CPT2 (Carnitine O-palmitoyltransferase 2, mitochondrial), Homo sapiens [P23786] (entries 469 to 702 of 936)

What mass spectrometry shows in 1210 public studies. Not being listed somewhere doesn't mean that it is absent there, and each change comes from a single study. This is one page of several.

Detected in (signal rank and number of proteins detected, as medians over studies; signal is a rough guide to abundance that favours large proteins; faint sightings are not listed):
- HepG2 cells: #2100 of 5800 (21 studies, middle half 1500 to 2500)
- NCI-H1975 cells: #2000 of 5500 (2 studies, 1400 to 2600)
- paraganglioma: #1600 of 3500 (1 study)
- duodenum: #1000 of 1500 (1 study)
- chronic lymphocytic leukemia cells: #1700 of 3800 (3 studies, 1100 to 2200)
- Hs 766T cells: #1400 of 2700 (1 study)
- PLB-985 cells: #2100 of 5900 (1 study)
- HaCaT cells (Homo sapiens with Human alphaherpesvirus 1): #2100 of 5800 (1 study)
- KM12 cells: #2000 of 5500 (2 studies, 800 to 3200)
- SW48 cells: #1600 of 3400 (1 study)
- skull: #1900 of 5100 (1 study)
- circulating osteoprogenitor cells: #1500 of 2900 (1 study)
- HEK293 cells: #2100 of 6000 (46 studies, middle half 1600 to 2500)
- vertebra: #2100 of 5700 (1 study)
- iPSC-derived cortical neurons: #2000 of 5500 (2 studies, 1100 to 2900)
- melanoma: #2300 of 7300 (3 studies, 770 to 2900)
- KGN cells: #1900 of 4600 (2 studies, 1700 to 2000)
- MNT-1 cells: #2100 of 5800 (2 studies, 1500 to 2700)
- monocyte-derived mature dendritic cells (Homo sapiens with Human alphaherpesvirus 2): #1700 of 3900 (1 study)
- Jurkat cells: #2200 of 6200 (17 studies, middle half 1700 to 2600)
- medulloblastoma: #2400 of 7700 (2 studies, 2000 to 2900)
- CA1 region of hippocampus: #2000 of 5300 (1 study)
- HCC1937 cells: #1800 of 4100 (1 study)
- endothelial colony forming cells: #2600 of 8300 (1 study)
- glioma stem cells: #2400 of 7000 (3 studies, 1900 to 3000)
- HEK293A cells: #1900 of 4400 (1 study)
- AMO-1 cells: #2000 of 5300 (1 study)
- SF188 cells: #1500 of 2800 (1 study)
- olfactory bulb: #1600 of 3000 (2 studies, 1300 to 1800)
- iPSC-derived podocytes: #1600 of 3400 (1 study)
- oral squamous cell carcinoma: #1900 of 4600 (1 study)
- IGROV1 cells: #2000 of 5200 (1 study)
- right atrial appendage: #1800 of 3900 (1 study)
- rectal cancer: #1800 of 4000 (1 study)
- bone marrow mesenchymal stem cells: #2100 of 5500 (2 studies, 1900 to 2400)
- iPSC-derived midbrain dopaminergic neurons: #2400 of 6800 (2 studies, 2300 to 2400)
- OCI cells: #1500 of 2900 (1 study)
- EOL-1 cells: #2200 of 5900 (1 study)
- MDA-MB-415 cells: #1800 of 4000 (1 study)
- thyroid: #1300 of 2100 (2 studies, 1200 to 1400)
- LPS141 cells: #2300 of 6600 (1 study)
- monocyte-derived mature dendritic cells (Homo sapiens with Human alphaherpesvirus 1): #1800 of 3900 (1 study)
- monocyte-derived mature dendritic cells: #1800 of 3900 (1 study)
- fibroblasts: #2400 of 7000 (4 studies, 520 to 2600)
- HFF-1 cells (Homo sapiens with Human betaherpesvirus 5): #2100 of 5100 (1 study)
- cytotrophoblast progenitor cells: #1600 of 2900 (1 study)
- QBI-293 cells: #2400 of 7000 (1 study)
- colon submucosa/wall: #1600 of 3000 (1 study)
- LM3 cells: #2100 of 5300 (1 study)
- SK-N-SH cells: #1700 of 3300 (1 study)
- A673 cells: #2300 of 5900 (2 studies, 2000 to 2500)
- 92-1 cells: #1600 of 2900 (1 study)
- neural stem cells: #2700 of 8400 (2 studies, 2300 to 3000)
- pancreatic ductal adenocarcinoma xenograft (Homo sapiens with Mus musculus): #1600 of 2800 (1 study)
- monocytes: #1600 of 3000 (3 studies, 930 to 2000)
- hippocampus: #1900 of 4200 (3 studies, 1600 to 2100)
- RD cells: #2600 of 7700 (2 studies, 1700 to 3500)
- HCT116 cells: #2200 of 5700 (28 studies, middle half 1700 to 2600)
- meninges: #1500 of 2400 (1 study)
- iPSC-derived astrocytes: #2400 of 6800 (4 studies, 290 to 2600)
- PC-3 cells: #2300 of 5800 (10 studies, middle half 1600 to 2500)
- femoral artery: #1800 of 3600 (1 study)
- OPM-2 cells: #2700 of 8100 (1 study)
- mitral valve: #1600 of 3000 (1 study)
- cerebellum: #1800 of 3500 (2 studies, 1300 to 2300)
- renal proximal tubular epithelial cells: #2600 of 7500 (1 study)
- epithelium overlying fibroblastic foci: #1500 of 2500 (1 study)
- HUVEC: #2400 of 6500 (5 studies, 1900 to 3600)
- patient-derived glioblastoma cells: #1900 of 4100 (1 study)
- bronchial epithelial cells (Homo sapiens with Severe acute respiratory syndrome-related coronavirus): #2200 of 5400 (1 study)
- Huh7 xenograft tumor (Homo sapiens with Mus musculus): #2000 of 4400 (1 study)
- bone marrow stromal stem cells: #1800 of 3700 (1 study)
- vertebra bone marrow: #2200 of 5400 (1 study)
- NCI-H838 cells: #1700 of 3100 (1 study)
- PL45 cells: #1500 of 2500 (1 study)
- renal proximal tubular epithelial cells (Homo sapiens with BK polyomavirus): #2600 of 7500 (1 study)
- bronchial epithelial cells (Homo sapiens with Severe acute respiratory syndrome coronavirus 2): #2200 of 5400 (1 study)
- Huh-7 Lunet cells: #1600 of 2700 (1 study)
- MKN45 cells: #1500 of 2400 (1 study)
- PEER cells: #1800 of 3400 (1 study)
- memory T cells: #2300 of 5500 (1 study)
- HPAF-II cells: #1900 of 3800 (2 studies)
- tonsil: #2200 of 5000 (1 study)
- A549 cells (Homo sapiens with Influenza A virus): #2600 of 7100 (4 studies, 880 to 3500)
- HD-MB03 cells: #2000 of 4300 (2 studies, 1900 to 2200)
- neuroepithelial stem cells: #1700 of 3200 (1 study)
- liver sinusoidal endothelial cells: #2500 of 6800 (1 study)
- frontal cortex: #1900 of 3900 (4 studies, 1600 to 2300)
- PEO1 cells: #2400 of 6300 (1 study)
- SGBS preadipocytes: #1600 of 2600 (1 study)
- carotid artery: #1400 of 2200 (1 study)
- PC-3 and PC-3M cells: #1600 of 2600 (1 study)
- 2102Ep cells: #1700 of 3200 (1 study)
- hTERT RPE-1 cells: #2600 of 7100 (3 studies, 2000 to 5300)
- naive T cells: #2300 of 5400 (1 study)
- neural stem cell spheroids: #1600 of 2600 (1 study)
- MDA-MB-231-LM2 cells: #2300 of 5600 (1 study)
- trophectoderm-like cells: #2900 of 8600 (1 study)
- meningioma: #1400 of 2100 (1 study)
- NBL-S cells: #1900 of 3900 (1 study)
- U-87 MG cells: #2200 of 5200 (4 studies, 1600 to 2800)
- HMy2.C1R cells: #2700 of 7700 (1 study)
- OV231 cells: #2600 of 7200 (1 study)
- SK-MEL-239 cells: #2200 of 4700 (1 study)
- CD4+CCR6+ T cells: #2200 of 5000 (1 study)
- Burkitt lymphoma tumor: #2200 of 4900 (1 study)
- MD55A3 cells: #2800 of 7700 (1 study)
- trophoblast stem cells: #2300 of 5200 (2 studies, 1500 to 3000)
- diffuse intrinsic pontine glioma cells: #1800 of 3300 (1 study)
- U2OS cells: #2600 of 6500 (14 studies, middle half 2100 to 3800)
- skin: #2200 of 4700 (5 studies, 980 to 3600)
- BJ fibroblasts: #1600 of 2500 (1 study)
- H1299 cells: #2700 of 7300 (3 studies, 1600 to 3400)
- CD8+ T cell clones: #1700 of 2800 (1 study)
- SK-N-SH cells (Homo sapiens with West Nile virus): #1800 of 3200 (1 study)
- IMR-32 cells: #1800 of 3200 (1 study)
- H4 cells: #2300 of 5100 (1 study)
- JHOC-5 cells: #2700 of 6900 (2 studies, 2400 to 2900)
- A549 cells: #2700 of 6900 (21 studies, middle half 2200 to 3500)
- SKOV3-IP1 cells: #2600 of 6300 (1 study)
- LN-229 cells: #1700 of 2900 (1 study)
- CCRF-CEM cells: #2000 of 3600 (1 study)
- pluripotent stem cell-derived neurons: #2100 of 4100 (1 study)
- LX-2 cells: #2800 of 7300 (2 studies, 2200 to 3400)
- esophageal epithelium: #1600 of 2500 (1 study)
- medulloblastoma tumor: #3000 of 8300 (1 study)
- HEL cells: #2400 of 5500 (1 study)
- brainstem: #2100 of 4000 (1 study)
- HEK293 Flp-In cells: #3000 of 8400 (1 study)
- CFPAC-1 cells: #1600 of 2300 (1 study)
- iris: #1700 of 2800 (1 study)
- ACH-3P cells: #1700 of 2600 (1 study)
- CD4+ T cells: #2900 of 7700 (2 studies, 1400 to 4400)
- A549-ACE2 cells (Homo sapiens with Severe acute respiratory syndrome coronavirus 2): #2500 of 5700 (3 studies, 2200 to 3800)
- SK-N-SH cells (Homo sapiens with Japanese encephalitis virus): #1900 of 3200 (1 study)
- SEM cells: #3000 of 8100 (1 study)
- KG-1a cells: #2600 of 6000 (1 study)
- SK-MEL-147 cells: #3000 of 8000 (1 study)
- epidermis of skin equivalent: #2000 of 3700 (1 study)
- A549-ACE2 cells: #2500 of 5700 (3 studies, 2300 to 3800)
- SNU-387 cells: #2700 of 6300 (2 studies, 2400 to 2900)
- pancreatic stellate cells: #2200 of 4200 (1 study)
- T cells: #2200 of 4400 (5 studies, 1900 to 2800)
- bone marrow mesenchymal stromal cells: #2400 of 4800 (2 studies, 2100 to 2700)
- hippocampal graft (Homo sapiens with Mus musculus): #3000 of 7600 (1 study)
- HFF-1 cells: #2900 of 7200 (2 studies, 2100 to 3700)
- thymus: #1900 of 3100 (1 study)
- A375R cells: #2600 of 5600 (1 study)
- articular chondrocytes: #2900 of 7200 (1 study)
- iPSC-derived endothelial cells: #2800 of 6700 (1 study)
- olfactory mucosa: #2000 of 3300 (1 study)
- SUP-T1 cells: #1900 of 3100 (1 study)
- MOLT-4 cells: #2700 of 6100 (1 study)
- CuFi-5 cells: #2100 of 3700 (1 study)
- SW1990 cells: #2900 of 7000 (1 study)
- HPNE cells: #2400 of 4900 (1 study)
- HPDE cells: #1700 of 2500 (1 study)
- brain organoids (Homo sapiens with Oropouche virus): #2500 of 5200 (1 study)
- pelvis bone marrow: #2600 of 5500 (1 study)
- T-REx-293 cells: #2900 of 7100 (2 studies, 2700 to 3100)
- MOLT-16 cells: #2000 of 3400 (1 study)
- OMM2.5 cells: #2000 of 3400 (1 study)
- T24 cells: #3100 of 7700 (2 studies, 2600 to 3600)
- A431/CCKBR cells: #2100 of 3500 (1 study)
- medulla oblongata: #1900 of 2900 (1 study)
- A1847 cells: #2400 of 4400 (1 study)
- skull bone marrow: #2300 of 4300 (1 study)
- sensorimotor cortex: #2000 of 3200 (1 study)
- LOUCY cells: #2200 of 3600 (1 study)
- tumor pericytes: #2700 of 5600 (1 study)
- iPSC-derived midbrain progenitor cells: #2900 of 6700 (1 study)
- HSMM-C3 cells: #2300 of 4100 (1 study)
- dermal lymphatic endothelial cells: #2500 of 4600 (1 study)
- ChiPS4 cells: #2200 of 3900 (1 study)
- H4 neuroglioma cells: #2100 of 3500 (1 study)
- dermal fibroblasts: #2800 of 5800 (6 studies, 2100 to 4500)
- middle temporal gyrus: #2100 of 3200 (1 study)
- dentate gyrus: #2500 of 4900 (1 study)
- MelJuSo cells: #2600 of 5000 (2 studies, 1400 to 3800)
- LUHMES cells: #2500 of 4700 (2 studies, 1700 to 3300)
- BE(2)-C cells: #3100 of 7400 (1 study)
- brainstem organoids: #2000 of 3000 (1 study)
- NCI-H2030 cells: #2800 of 5600 (2 studies, 2400 to 3100)
- neuroblastoma cells: #2300 of 3800 (1 study)
- 143B cells: #2500 of 4500 (1 study)
- HBEC3-KT cells: #2500 of 4600 (1 study)
- Panc-1 cells: #3000 of 6600 (5 studies, 1800 to 3400)
- temporal cortex: #2600 of 4800 (2 studies, 2300 to 2800)
- AC16 cells: #3000 of 6500 (2 studies, 2400 to 3500)
- epithelial cells: #2000 of 2900 (1 study)
- keratinocytes: #2400 of 4200 (5 studies, 1300 to 3000)
- coronary artery smooth muscle cells: #2300 of 3600 (2 studies, 2200 to 2300)
- ES-2 cells: #2600 of 4800 (1 study)
- HFFF-TERT fibroblasts: #3100 of 6900 (2 studies, 2600 to 3700)
- cartilage chondrocytes: #2100 of 3100 (1 study)
- carotid atherosclerotic plaque: #2500 of 4400 (1 study)
- N/TERT keratinocytes: #2600 of 4700 (1 study)
- SK-OV-3 cells: #2700 of 4800 (3 studies, 1900 to 2800)
- colon cancer cells: #3000 of 6100 (1 study)
- P12-ICHIKAWA cells: #2200 of 3300 (1 study)
- NB1 cells: #3500 of 8300 (2 studies, 2900 to 4200)
- myotubes: #2400 of 3700 (2 studies, 1700 to 3000)
- HFFF-TERT fibroblasts (Homo sapiens with Vaccinia virus): #3200 of 6900 (2 studies, 2700 to 3800)
- SeAx cells: #2300 of 3500 (1 study)
- MFM223 and MDA-MB-231 cells: #3300 of 6900 (1 study)
- AGS cells: #3200 of 6500 (2 studies, 2700 to 3800)
- IMR-90 cells: #3500 of 7500 (1 study)
- Tig120 fibroblasts: #2400 of 3500 (1 study)
- brain microvascular endothelial cells: #2900 of 5100 (4 studies, 2700 to 3200)
- HMC3 cells: #3700 of 8100 (2 studies, 2800 to 4600)
- cardiac fibroblasts: #2600 of 3900 (1 study)
- A549 cells (Homo sapiens with Human adenovirus C serotype 5): #3100 of 5600 (1 study)
- Flp-In 293 cells: #3700 of 7700 (1 study)
- LM2 cells: #3600 of 7400 (1 study)
- U251 cells: #3500 of 6600 (2 studies, 2500 to 4400)
- aortic smooth muscle cells: #3100 of 5300 (1 study)
- mature monocyte-derived dendritic cells (Homo sapiens with human herpesvirus 1): #2600 of 3800 (1 study)
- AC16 cells (Homo sapiens with Severe acute respiratory syndrome coronavirus 2): #2900 of 4400 (1 study)
- SCC13 cells: #2900 of 4400 (1 study)
- HCT-15 cells: #3400 of 5900 (2 studies, 2600 to 4300)
- CD8+ CAR-T cells: #3600 of 6400 (1 study)
- BJ-5ta cells: #3600 of 6400 (1 study)
- SK-N-BE(2)-C cells: #3100 of 4700 (1 study)
- HFFF-TERT fibroblasts (Homo sapiens with human cytomegalovirus): #3500 of 5800 (1 study)
- ERα-CALUX cells: #3100 of 4700 (1 study)
- SK-MEL-2 cells: #3700 of 6600 (1 study)
- OVCAR-8 cells: #3700 of 6300 (2 studies, 3200 to 4200)
- A549 cells (Homo sapiens with Influenza B virus): #3400 of 5300 (1 study)
- BLM cells: #4100 of 7700 (1 study)
- gingival fibroblasts (Homo sapiens with Human alphaherpesvirus 1): #3500 of 5200 (1 study)
- A549-ACE2 cells (Homo sapiens with Severe acute respiratory syndrome-related coronavirus): #3800 of 5700 (1 study)
- SCaBER cells: #3700 of 5400 (1 study)
- OV81.2 cells: #4300 of 7200 (1 study)
- HUVEC-CS cells: #4000 of 5900 (1 study)